## YER156C, MYG1 protein YER156C, Saccharomyces cerevisiae [P40093]

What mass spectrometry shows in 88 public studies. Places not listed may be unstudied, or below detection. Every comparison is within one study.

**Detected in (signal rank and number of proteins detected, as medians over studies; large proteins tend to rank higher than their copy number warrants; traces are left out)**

- cultured cells	#640 of 3000 (82 studies, middle half 520 to 760)
- colonies	#890 of 2500 (1 study)
- meiotic cells	#1100 of 2600 (1 study)

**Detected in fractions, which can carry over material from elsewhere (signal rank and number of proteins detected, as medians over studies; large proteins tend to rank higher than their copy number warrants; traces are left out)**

- cultured cells, cytosol	#430 of 2600 (1 study)
- cultured cells, soluble fraction	#470 of 2700 (3 studies, 300 to 750)
- cultured cells, insoluble fraction	#520 of 2800 (1 study)
- cultured cells, 1,000 g pellet	#1100 of 3900 (1 study)
- cultured cells, chromatin	#1200 of 4600 (1 study)
- cultured cells, 3,000 g pellet	#1200 of 3900 (1 study)

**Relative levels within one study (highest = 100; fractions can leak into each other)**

- fractions of cultured cells: whole 100, crude membranes 27, carbonate-washed membranes 22, ER membranes, Rtn1 immunoisolation 13
- fractions of cultured cells: cytosol 100, 3,000 g pellet 44, 1,000 g pellet 44, 6,000 g pellet 25, down to 78,000 g pellet 13

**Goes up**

- Saccharomyces cerevisiae bioethanol strain Ethanol Red grown in anaerobic glucose-limited chemostats | 12 °C vs 30 °C | 2.6× (n=3)
- chromatin fraction of alpha-factor G1-arrested Saccharomyces cerevisiae cells | Zeocin vs untreated, in wild-type cells | 1.4× (n=3)
- Saccharomyces cerevisiae cells | Hsf1 depletion with Msn2/Msn4 deletion vs wild type, at 37 °C for 60 min | 1.9× (n=3)
- Saccharomyces cerevisiae cells | 2 h recovery vs YPE growth, wild type | 1.6× (n=3)
- haploid Saccharomyces cerevisiae cells grown in SCD medium | prior heat shock vs no heat shock, 1 h glucose starvation | 1.5× (n=4)
- mitochondria isolated from Saccharomyces cerevisiae YPH499 cells | 37 °C vs 23 °C in wild type | 1.6× (n=4)

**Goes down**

- Saccharomyces cerevisiae cells grown in synthetic complete glucose medium | ups1Δ vs wild type | 1.6× (n=4)
- sucrose gradient fractions of formaldehyde-crosslinked cytoplasmic extracts from Saccharomyces cerevisiae BY4741 cells | 10 mM 3-AT (15 min) vs untreated, monosome fraction | 2.4× (n=4)
- Saccharomyces cerevisiae BY4741 cells grown in YPD | 41°C for 4 h vs 25°C, in wild-type | 1.6× (n=3)
- whole cells of Saccharomyces cerevisiae strain BY4741 | oleate vs glucose as carbon source | 1.5× (n=4)

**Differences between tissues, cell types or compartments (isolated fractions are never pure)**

- Saccharomyces cerevisiae cells expressing Elo3 bait grown in SCD complete medium | Elo3-isolated ER membranes vs whole cell lysate | 4.5× lower (n=3)
- Saccharomyces cerevisiae cells expressing Rtn1 bait grown in SCD complete medium | Rtn1-isolated ER membranes vs whole cell lysate | 3.2× lower (n=3)